Proteins of the secreted pupal fluid of the ant Ooceraea biroi

Late-stage pupae of the clonal raider ant Ooceraea biroi were reared in isolation from adults. The fluid they release from the abdominal tip was collected in the days before the adults emerged. This secretion comes from the moulting fluid, which digests the old cuticle during metamorphosis. In a colony, adult workers consume the fluid, and young larvae also feed on it.

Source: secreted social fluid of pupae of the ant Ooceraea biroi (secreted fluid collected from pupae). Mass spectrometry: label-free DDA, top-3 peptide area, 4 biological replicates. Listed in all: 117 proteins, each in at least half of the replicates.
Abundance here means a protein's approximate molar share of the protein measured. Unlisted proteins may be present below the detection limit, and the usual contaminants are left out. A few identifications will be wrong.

Rank	Symbol	Protein name	Share (%)	Detected in
1	X777_03500	Trypsin-1	16	4/4
2	X777_04858	Trypsin-1	6	4/4
3	DMN91_004613	Uncharacterized protein	5.7	4/4
4	X777_15101	Alpha-galactosidase	5.2	4/4
5	DMN91_005394	Serpin B8	4.3	4/4
6	X777_10238	Uncharacterized protein	3.5	4/4
7	X777_00386	N(4)-(Beta-N-acetylglucosaminyl)-L-asparaginase	3.5	4/4
8	DMN91_006368	Uncharacterized protein	3	4/4
9	X777_06883	VWFC domain-containing protein	2.9	4/4
10	X777_03913	ShKT domain-containing protein	2.8	4/4
11	DMN91_009017	Cell surface glycoprotein	2.3	4/4
12	DMN91_009015	Neurofilament heavy polypeptide	2.3	4/4
13	DMN91_003245	Angiotensin-converting enzyme	2.2	4/4
14	X777_11857	DM5 domain-containing protein	2	4/4
15	X777_01321	VWFC domain-containing protein	1.7	4/4
16	DMN91_005935	Chitotriosidase-1	1.7	4/4
17	X777_16694	Carboxypeptidase	1.5	4/4
18	X777_05450	BCL-6 corepressor-like protein	1.5	4/4
19	DMN91_004858	Transferrin	1.3	4/4
20	DMN91_006643	Carboxypeptidase B	1.2	4/4
21	DMN91_005950	Beta-hexosaminidase	1.2	4/4
22	X777_04986	Prostatic acid phosphatase	1.1	4/4
23	DMN91_008341	Alpha-mannosidase	1.1	4/4
24	X777_11848	Membrane metallo-endopeptidase-like protein	1.1	4/4
25	X777_02931	Fibrillin-2	0.99	4/4
26	X777_04232	Maltase	0.92	4/4
27	X777_14557	Hexamerin	0.8	4/4
28	X777_00472	Vesicular glutamate transporter	0.77	4/4
29	X777_14558	Arylphorin subunit alpha	0.75	4/4
30	X777_14843	Putative chitinase	0.7	4/4
31	X777_09971	Uncharacterized protein	0.7	4/4
32	X777_16220	Laccase-4	0.68	4/4
33	X777_12497	Cuticlin-1	0.65	4/4
34	DMN91_009519	Zinc carboxypeptidase A	0.63	4/4
35	X777_06015	DOMON domain-containing protein	0.63	4/4
36	X777_05847	Chitin-binding type-2 domain-containing protein	0.61	4/4
37	X777_17016	BCL-6 corepressor-like protein	0.59	4/4
38	X777_01320	VWFC domain-containing protein	0.59	4/4
39	X777_13613	Beta-hexosaminidase	0.55	4/4
40	X777_05615	Esterase E4	0.53	4/4
41	DMN91_009980	Alpha-L-fucosidase	0.5	4/4
42	X777_16295	ZP domain-containing protein	0.47	3/4
43	X777_01550	Thyroglobulin	0.46	4/4
44	X777_09983	Apolipophorins	0.41	3/4
45	X777_07450	Renin receptor	0.41	4/4
46	X777_10388	Agrin	0.4	4/4
47	X777_11985	Apolipoprotein D	0.39	4/4
48	X777_09675	SVWC domain-containing protein	0.37	4/4
49	X777_01737	Gamma-interferon-inducible lysosomal thiol reductase	0.37	4/4
50	X777_09888	Epididymal secretory protein E1	0.34	4/4
51	X777_09368	Collagen alpha-1(XXI) chain	0.34	4/4
52	DMN91_005386	Lysozyme	0.33	3/4
53	X777_01007	Lysosomal Pro-X carboxypeptidase	0.3	4/4
54	X777_03537	Trypsin-1	0.3	4/4
55	X777_03340	Peritrophin-1	0.29	3/4
56	X777_01942	Serpin domain-containing protein	0.28	4/4
57	DMN91_000348	Peptidyl-prolyl cis-trans isomerase	0.28	4/4
58	X777_11087	Chitinase-like protein Idgf4	0.28	4/4
59	X777_13608	Aminopeptidase	0.26	4/4
60	X777_04086	SVWC domain-containing protein	0.26	4/4
61	DMN91_007619	Cuticle protein	0.25	4/4
62	X777_11604	Plasma glutamate carboxypeptidase	0.23	4/4
63	DMN91_006051	Transferrin	0.23	4/4
64	X777_01788	Xanthine dehydrogenase	0.23	4/4
65	X777_07997	Superoxide dismutase	0.23	3/4
66	X777_15868	Low-density lipoprotein receptor-related protein	0.23	4/4
67	X777_12682	Cuticle protein	0.22	3/4
68	X777_08617	Endonuclease_NS domain-containing protein	0.21	4/4
69	DMN91_007009	Superoxide dismutase	0.21	3/4
70	X777_08437	Endochitinase	0.21	4/4
71	DMN91_000885	Glucosylceramidase	0.2	4/4
72	DMN91_010918	Beta-galactosidase	0.2	4/4
73	X777_03380	Aldose 1-epimerase	0.19	4/4
74	DMN91_007889	C-type lectin domain-containing protein	0.19	4/4
75	X777_01620	Vanin-like protein	0.18	4/4
76	DMN91_004611	Delta-like protein C	0.18	4/4
77	X777_16891	Putative serine protease K12H4.7	0.16	3/4
78	DMN91_010923	EGF-like domain-containing protein	0.16	2/4
79	X777_14556	Hexamerin	0.16	3/4
80	X777_01191	Tetraspanin	0.16	4/4
81	DMN91_007620	Cuticle protein	0.14	3/4
82	DMN91_006713	Glutathione peroxidase	0.14	3/4
83	DMN91_003881	Serine proteinase stubble	0.13	4/4
84	X777_16040	Serine proteinase stubble	0.13	2/4
85	X777_01890	Regucalcin	0.13	4/4
86	X777_14617	Protein G12	0.12	4/4
87	X777_13605	Aminopeptidase N	0.12	4/4
88	X777_11688	Aminopeptidase N	0.11	4/4
89	X777_04393	Vitellogenin receptor	0.11	3/4
90	X777_05843	Putative chitinase	0.11	3/4
91	X777_01671	Leukocyte elastase inhibitor	0.1	3/4
92	DMN91_009592	Beta-glucuronidase	0.1	3/4
93	DMN91_003152	Menorin-like domain-containing protein	0.099	4/4
94	DMN91_011426	Alkaline phosphatase	0.095	3/4
95	X777_04860	Trypsin-1	0.091	3/4
96	DMN91_012924	Uncharacterized protein	0.079	3/4
97	DMN91_000316	Uncharacterized protein	0.078	2/4
98	DMN91_009224	Leucine-rich repeats and immunoglobulin-like domains protein	0.077	4/4
99	DMN91_005871	Major royal jelly protein	0.072	3/4
100	X777_06450	Venom dipeptidyl peptidase	0.069	3/4
101	DMN91_000524	Dipeptidase	0.069	3/4
102	X777_06270	Serine proteinase stubble	0.066	3/4
103	X777_07160	Chitin-binding type-4 domain-containing protein	0.066	2/4
104	DMN91_000696	Glyoxylate reductase/hydroxypyruvate reductase	0.063	2/4
105	DMN91_006929	Phosphatidylethanolamine-binding protein-like protein F40A3.3	0.055	2/4
106	DMN91_007675	Trehalase	0.055	3/4
107	X777_09245	Beta-1,3-glucan-binding protein	0.047	3/4
108	DMN91_010587	ObirCsp7	0.043	2/4
109	X777_04060	Uncharacterized protein	0.035	2/4
110	DMN91_003938	Salivary secreted peptide	0.035	2/4
111	X777_10678	Vitellogenin-6	0.032	2/4
112	X777_04528	Folate gamma-glutamyl hydrolase	0.031	2/4
113	X777_05089	Antithrombin-III	0.031	2/4
114	DMN91_000403	Serine proteinase stubble	0.03	2/4
115	X777_02478	Hexamerin	0.025	2/4
116	DMN91_002745	Phenoloxidase subunit A3	0.018	2/4
117	DMN91_003573	Glucosylceramidase	0.016	2/4

Proteases and carbohydrate-degrading enzymes lead the list, including trypsins, carboxypeptidases, a chitotriosidase, a putative chitinase and beta-hexosaminidases, which fits the job of moulting fluid in breaking down old cuticle protein and chitin. Serpins and a laccase, which are typical of protease regulation and cuticle processing in insect moulting fluids, are also detected. Several names, such as neurofilament heavy polypeptide, come from automated annotation of ant genes and may not reflect what the proteins do in insects.